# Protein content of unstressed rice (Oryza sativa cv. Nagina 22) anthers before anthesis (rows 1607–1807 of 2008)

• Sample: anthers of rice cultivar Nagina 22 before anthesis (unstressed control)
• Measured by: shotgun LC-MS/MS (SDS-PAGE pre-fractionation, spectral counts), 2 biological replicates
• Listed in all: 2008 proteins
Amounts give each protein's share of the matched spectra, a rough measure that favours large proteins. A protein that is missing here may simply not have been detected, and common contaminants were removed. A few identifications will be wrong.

gene_or_accession	description	share (%)	detected_in
SUT1	Sucrose transport protein SUT1	0.015	2/2
LOC_Os07g47820.2	acyl-CoA dehydrogenase family member 10, putative, expressed	0.015	2/2
HEMC	Porphobilinogen deaminase, chloroplastic	0.015	2/2
LOC_Os12g37480	invertase/pectin methylesterase inhibitor family protein, putative, expressed	0.015	2/2
LOC_Os05g37700.1	periplasmic beta-glucosidase precursor, putative, expressed	0.015	2/2
Os04g0530600	Thioredoxin M2, chloroplastic	0.015	2/2
LOC_Os01g04650.1	PB1 domain containing protein, expressed	0.015	2/2
LOC_Os12g38920	heparanase-like protein precursor, putative, expressed	0.015	2/2
LOC_Os02g10920.4	zinc finger family protein, putative, expressed	0.015	2/2
LOC_Os03g11060	MFP1 attachment factor 1, putative, expressed	0.015	2/2
LOC_Os03g46390	ras-related protein, putative, expressed	0.015	2/2
LOC_Os03g53310	emp24/gp25L/p24 family protein, putative, expressed	0.015	2/2
LOC_Os03g61410	expressed protein	0.015	2/2
LOC_Os07g01760.1	aminotransferase, classes I and II, domain containing protein, expressed	0.015	2/2
LOC_Os07g38560.1	adenylyl-sulfate kinase, putative, expressed	0.015	2/2
LOC_Os07g49110.1	D-alanine--D-alanine ligase family, putative, expressed	0.015	2/2
LOC_Os10g08930	S10/S20 domain containing ribosomal protein, putative, expressed	0.015	2/2
LOC_Os05g28290.1	ranBP1 domain containing protein, expressed	0.015	2/2
LOC_Os01g43030.1	tetratricopeptide repeat domain containing protein, expressed	0.015	2/2
LOC_Os08g23150.1	indole-3-glycerol phosphate synthase, chloroplast precursor, putative, expressed	0.015	2/2
LOC_Os01g36090.1	DNA-damage-repair/toleration protein DRT102, putative, expressed	0.015	2/2
LOC_Os11g24570	PPR repeat domain containing protein, putative, expressed	0.015	2/2
LOC_Os08g02880.1	CXXXC11 - Cysteine-rich protein with paired CXXXC motifs precursor, expressed	0.015	2/2
OST3	Probable dolichyl-diphosphooligosaccharide--protein glycosyltransferase subunit 3	0.015	2/2
PHT1-7	Probable inorganic phosphate transporter 1-7	0.015	2/2
ADH1	Alcohol dehydrogenase 1	0.015	2/2
LOC_Os06g48020.1	peroxidase precursor, putative, expressed	0.015	2/2
LOC_Os06g45160.1	pollen allergen, putative, expressed	0.015	2/2
LOC_Os03g60780	armadillo/beta-catenin-like repeat containing protein, expressed	0.015	2/2
LOC_Os08g44480.1	40S ribosomal protein S25, putative, expressed	0.015	2/2
LOC_Os12g34874.1	bifunctional 3-dehydroquinate dehydratase/shikimate dehydrogenase,chloroplast precursor, putative, expressed	0.015	2/2
LOC_Os01g51280.1	5-nucleotidase surE, putative, expressed	0.015	2/2
PNP2	Polyribonucleotide nucleotidyltransferase 2, mitochondrial	0.015	2/2
LOC_Os06g44060.2	phospholipase D. Active site motif family protein, expressed	0.015	2/2
LOC_Os04g16874.1	photosystem II 44 kDa reaction center protein, putative, expressed	0.015	2/2
LOC_Os11g08918.1	expressed protein	0.015	2/2
MPK16	Mitogen-activated protein kinase 16	0.015	2/2
LOC_Os07g14830.1	WD domain, G-beta repeat domain containing protein, expressed	0.015	2/2
LOC_Os04g01230.2	phosphoglycerate mutase, putative, expressed	0.015	2/2
LOC_Os03g57880	glucan endo-1,3-beta-glucosidase precursor, putative, expressed	0.015	2/2
OSK1	Serine/threonine protein kinase OSK1	0.015	2/2
LOC_Os11g05510	carbonic anhydrase family protein, putative, expressed	0.015	2/2
Os02g0532500	Germin-like protein 2-4	0.015	2/2
Os03g0743400	Probable histone H2A variant 3	0.015	2/2
RPS20	Small ribosomal subunit protein uS10	0.015	2/2
LOC_Os02g02850.1	bifunctional protein folD, putative, expressed	0.015	2/2
LOC_Os02g03730.1	SWIB/MDM2 domain containing protein, expressed	0.015	2/2
LOC_Os02g29400.1	expressed protein	0.015	2/2
AOC	Allene oxide cyclase, chloroplastic	0.015	2/2
LOC_Os02g43760.1	ubiquitin carboxyl-terminal hydrolase, family 1, putative, expressed	0.015	2/2
LOC_Os03g06760	exocyst complex component 6, putative, expressed	0.015	2/2
LOC_Os03g53270	stem-specific protein TSJT1, putative, expressed	0.015	2/2
LOC_Os02g52700.1	alpha-amylase precursor, putative, expressed	0.015	2/2
LOC_Os10g41820	dynamin family protein, putative, expressed	0.015	2/2
LOC_Os12g07110	acyl-CoA synthetase protein, putative, expressed	0.015	2/2
LOC_Os01g65260.1	amidophosphoribosyltransferase, chloroplast precursor, putative, expressed	0.015	2/2
LOC_Os12g06020	mRNA-decapping enzyme, putative, expressed	0.015	2/2
LOC_Os04g52460.1	retrotransposon protein, putative, unclassified, expressed	0.015	2/2
LOC_Os05g39000.1	KIP1, putative, expressed	0.015	2/2
LOC_Os11g03780	alpha-N-arabinofuranosidase, putative, expressed	0.015	2/2
LOC_Os09g32840.1	nucleotide pyrophosphatase/phosphodiesterase, putative, expressed	0.015	2/2
LOC_Os03g48260	expressed protein	0.015	2/2
LOC_Os10g37110	transposon protein, putative, unclassified, expressed	0.015	2/2
LOC_Os01g53140.1	expressed protein	0.015	2/2
Os07g0167100	Glutamine-dependent NAD(+) synthetase	0.015	2/2
LOC_Os07g10500.1	cytochrome b-c1 complex subunit 7, putative, expressed	0.015	2/2
LOC_Os02g14290.2	scramblase, putative, expressed	0.015	2/2
WDL1	GDSL esterase/lipase WDL1	0.015	2/2
LOC_Os01g13440.1	pollen allergen Cyn d 23, putative, expressed	0.015	2/2
LOC_Os03g64080	retrotransposon protein, putative, Ty1-copia subclass, expressed	0.015	2/2
LOC_Os01g13080.1	60S acidic ribosomal protein, putative, expressed	0.015	2/2
OEP80	Outer envelope protein 80, chloroplastic	0.015	2/2
PIP1-1	Aquaporin PIP1-1	0.015	2/2
LOC_Os07g04840.1	PsbP, putative, expressed	0.015	2/2
LOC_Os07g42810.2	adaptor complexes medium subunit family domain containing protein, expressed	0.015	2/2
LOC_Os03g44620	chaperone protein dnaJ, putative, expressed	0.015	2/2
LOC_Os12g14930	ATP synthase protein MI25, putative, expressed	0.015	2/2
LOC_Os05g28940.1	GTP-binding protein, putative, expressed	0.015	2/2
LOC_Os03g58940.1	LTPL83 - Protease inhibitor/seed storage/LTP family protein precursor, putative, expressed	0.015	2/2
SPP3	Probable sucrose-phosphatase 3	0.015	2/2
LOC_Os09g30360.1	caffeoyl-CoA O-methyltransferase, putative, expressed	0.015	2/2
LOC_Os02g50350.2	dihydroorotate dihydrogenase protein, putative, expressed	0.015	2/2
LOC_Os03g56280	lactate/malate dehydrogenase, putative, expressed	0.015	2/2
LOC_Os11g32240	cytochrome P450 51, putative, expressed	0.015	2/2
LOC_Os01g42480.2	Yip1 domain containing protein, expressed	0.015	2/2
LOC_Os01g16970.3	glucosidase II beta subunit-like domain containing protein, expressed	0.015	2/2
LOC_Os09g33790.1	snRK1-interacting protein 1, putative, expressed	0.015	2/2
LOC_Os02g02720.1	SNARE domain containing protein, putative, expressed	0.015	2/2
LOC_Os12g35710	Cell wall hydroxyproline-rich glycoprotein	0.015	2/2
Os09g0529100	Probable 6-phosphogluconolactonase 4, chloroplastic	0.015	2/2
LOC_Os05g24550.4	Papain family cysteine protease domain containing protein, expressed	0.015	2/2
Os02g0139700	Cycloartenol synthase	0.015	2/2
LOC_Os05g14194.1	glyoxalase family protein, putative, expressed	0.015	2/2
LOC_Os05g44100.1	trehalose synthase, putative, expressed	0.015	2/2
LOC_Os03g36750	cbbY, putative, expressed	0.015	2/2
Os01g0270100	Cysteine proteinase inhibitor 12	0.015	2/2
LOC_Os01g24690.3	60S ribosomal protein L23A, putative, expressed	0.015	2/2
LOC_Os11g03050	cytidylyltransferase domain containing protein, expressed	0.015	2/2
LOC_Os03g25390	novel plant SNARE 11, putative, expressed	0.015	2/2
LOC_Os05g32230.1	expressed protein	0.015	2/2
LOC_Os05g48230.1	expressed protein	0.015	2/2
LOC_Os02g07890.2	60S ribosomal protein L27a-3, putative, expressed	0.015	2/2
LOC_Os03g50740	retrotransposon protein, putative, SINE subclass, expressed	0.015	2/2
LOC_Os01g16940.1	MazG nucleotide pyrophosphohydrolase domain containing protein, expressed	0.015	2/2
Os07g0607800	Acidic leucine-rich nuclear phosphoprotein 32-related protein 1	0.015	2/2
LOC_Os02g30460.1	uncharacterized protein MJ0304, putative, expressed	0.015	2/2
MTK1	Methylthioribose kinase 1	0.015	2/2
LOC_Os02g08410.1	chorismate mutase, chloroplast precursor, putative, expressed	0.015	2/2
LOC_Os02g39570.5	ACT domain containing protein, expressed	0.015	2/2
LOC_Os01g42880.1	transferase family protein, putative, expressed	0.015	2/2
LOC_Os01g65560.1	snRK1-interacting protein 1, putative, expressed	0.015	2/2
LOC_Os11g39650	WD domain, G-beta repeat domain containing protein, expressed	0.015	2/2
LOC_Os01g14830.1	ribosomal protein L3, putative, expressed	0.015	2/2
Os05g0117600	E3 UFM1-protein ligase 1 homolog	0.015	2/2
LOC_Os05g46430.1	60S ribosomal protein L28-1, putative, expressed	0.015	2/2
LOC_Os04g01240.1	serine-type peptidase, putative, expressed	0.015	2/2
LOC_Os01g73550.2	mitochondrial-processing peptidase subunit alpha, mitochondrial precursor, putative, expressed	0.015	2/2
GSTF1	Probable glutathione S-transferase GSTF1	0.015	2/2
LOC_Os10g35500	epoxide hydrolase, putative, expressed	0.015	2/2
LOC_Os03g55350	OsSub31 - Putative Subtilisin homologue, expressed	0.015	2/2
LOC_Os05g19040.1	prefoldin, putative, expressed	0.015	2/2
LOC_Os02g43720.1	enoyl-CoA hydratase/isomerase family protein, putative, expressed	0.015	2/2
TPR3	Protein TPR3	0.015	2/2
LOC_Os01g71300.2	S-formylglutathione hydrolase, putative, expressed	0.015	2/2
DAO	2-oxoglutarate-dependent dioxygenase DAO	0.015	2/2
LOC_Os08g25590.2	UPF0041 domain containing protein, putative, expressed	0.015	2/2
LOC_Os07g28930.1	expressed protein	0.015	2/2
LOC_Os03g12180	MA3 domain containing protein, expressed	0.015	2/2
LOC_Os01g62040.1	ruvB-like, putative, expressed	0.015	2/2
LOC_Os04g43210.2	transporter family protein, putative, expressed	0.015	2/2
LOC_Os03g30130	phospholipase C, putative, expressed	0.015	2/2
LOC_Os03g29770	EF hand family protein, expressed	0.015	2/2
LOC_Os03g40010	DEK C terminal domain containing protein, expressed	0.015	2/2
LOC_Os08g15040.1	ADP-ribosylation factor, putative, expressed	0.015	2/2
LOC_Os08g01180.1	nicalin, putative, expressed	0.015	2/2
MST8	Sugar transport protein MST8	0.015	2/2
LOC_Os07g32880.1	ATP synthase gamma chain, putative, expressed	0.015	2/2
LOC_Os01g73170.1	peroxidase precursor, putative, expressed	0.015	2/2
Os01g0549400	DEAD-box ATP-dependent RNA helicase 40	0.015	2/2
LOC_Os03g17450	nucleotide binding protein, putative, expressed	0.015	2/2
LOC_Os12g07740	eukaryotic translation initiation factor 2 subunit gamma, putative, expressed	0.015	2/2
PAP2	Probable plastid-lipid-associated protein 2, chloroplastic	0.015	2/2
LOC_Os11g11060	GHMP kinases ATP-binding protein, putative, expressed	0.015	2/2
LOC_Os07g10490.1	zeta-carotene desaturase, chloroplast/chromoplast precursor, putative, expressed	0.015	2/2
LOC_Os01g68710.3	peptidyl-prolyl cis-trans isomerase, FKBP-type, putative, expressed	0.015	2/2
LOC_Os05g05950.1	TOC159, putative, expressed	0.015	2/2
LOC_Os05g45740.2	mitochondrial ATP synthase g subunit family protein, putative, expressed	0.015	2/2
EXPA32	Expansin-A32	0.015	2/2
GRXC8	Glutaredoxin-C8	0.015	2/2
LOC_Os07g08960.1	RNA recognition motif containing protein, expressed	0.015	2/2
RAC6	Rac-like GTP-binding protein 6	0.015	2/2
OST1A	Dolichyl-diphosphooligosaccharide--protein glycosyltransferase subunit 1A	0.015	2/2
LOC_Os10g37420	cytochrome b5-like Heme/Steroid binding domain containing protein, expressed	0.015	2/2
LOC_Os06g21600.1	selenoprotein O, putative, expressed	0.015	2/2
LOC_Os07g32020.1	UDP-glucoronosyl and UDP-glucosyl transferase domain containing protein, expressed	0.015	2/2
LOC_Os03g31400	U-box domain-containing protein, putative, expressed	0.015	2/2
LOC_Os04g41300.1	ribosome recycling factor, putative, expressed	0.015	2/2
LOC_Os05g15770.1	glycosyl hydrolase, putative, expressed	0.015	2/2
LOC_Os05g20150.1	- The CrRLK1L-1 subfamily has homology to the CrRLK1L homolog, expressed	0.015	2/2
LOC_Os07g32400.3	- STE kinases include homologs to sterile 7, sterile 11 and sterile 20 from yeast, expressed	0.015	2/2
LOC_Os06g30750.2	reticulon domain containing protein, putative, expressed	0.015	2/2
LOC_Os10g27190	40S ribosomal protein S17, putative, expressed	0.015	2/2
VDAC4	Mitochondrial outer membrane protein porin 4	0.015	2/2
LOC_Os10g38660	glutathione S-transferase, putative, expressed	0.012	1/2
LOC_Os03g06980	nucleic acid binding protein, putative, expressed	0.012	1/2
LOC_Os04g40180.1	expressed protein	0.012	1/2
ISA2	Isoamylase 2, chloroplastic	0.012	2/2
RAP	Aspartic proteinase	0.012	2/2
LOC_Os07g41810.3	stress responsive A/B Barrel domain containing protein, expressed	0.012	2/2
LOC_Os07g45195.1	expressed protein	0.012	2/2
LOC_Os11g05370	60S ribosomal protein L26-1, putative, expressed	0.012	2/2
LOC_Os09g33800.2	arabinogalactan protein, putative, expressed	0.012	2/2
LOC_Os06g13650.3	alpha-mannosidase 2, putative, expressed	0.012	2/2
LOC_Os01g16450.1	peroxidase precursor, putative, expressed	0.012	2/2
LOC_Os05g02510.1	beta-hexosaminidase precursor, putative, expressed	0.012	2/2
LOC_Os05g08410.2	ATP10 protein, expressed	0.012	2/2
CHLI	Magnesium-chelatase subunit ChlI, chloroplastic	0.012	2/2
LOC_Os09g32550.2	glucan endo-1,3-beta-glucosidase precursor, putative, expressed	0.012	2/2
LOC_Os08g01930.1	KH domain-containing protein, putative, expressed	0.012	2/2
LOC_Os02g01070.1	FG-GAP repeat-containing protein, putative, expressed	0.012	2/2
LOC_Os08g42690.1	ankyrin repeat domain containing protein, expressed	0.012	2/2
LOC_Os02g24134.1	Sec1 family transport protein, putative, expressed	0.012	2/2
LOC_Os10g11340	nitroreductase family protein, putative, expressed	0.012	2/2
LOC_Os12g14100	amino acid transporter, putative, expressed	0.012	2/2
LOC_Os01g71830.1	glycosyl hydrolases family 17, putative, expressed	0.012	2/2
Os02g0178400	Protein transport protein Sec61 subunit gamma	0.012	2/2
LOC_Os04g48770.2	ubiquitin fusion degradation protein, putative, expressed	0.012	2/2
CBL6	Calcineurin B-like protein 6	0.012	2/2
LOC_Os03g24060	tetratricopeptide repeat containing protein, putative, expressed	0.012	2/2
PRP19	Pre-mRNA-processing factor 19	0.012	2/2
ME6	NADP-dependent malic enzyme, chloroplastic	0.012	2/2
Os02g0639900	Thioredoxin M1, chloroplastic	0.012	2/2
LOC_Os02g09540.1	expressed protein	0.012	2/2
ADC2	Arginine decarboxylase 2	0.012	2/2
LOC_Os02g04480.1	cleavage and polyadenylation specificity factor, putative, expressed	0.012	2/2
ENODL1	Early nodulin-like protein 1	0.012	2/2
LOC_Os11g37510	ribosomal protein L4, putative, expressed	0.012	2/2
LOC_Os06g49780.1	expressed protein	0.012	2/2
LOC_Os02g30050.1	ribosomal protein L29, putative, expressed	0.012	2/2
LOC_Os03g63290	oxidoreductase, short chain dehydrogenase/reductase family protein, putative, expressed	0.012	2/2
LOC_Os05g18604.3	OsSCP28 - Putative Serine Carboxypeptidase homologue, expressed	0.012	2/2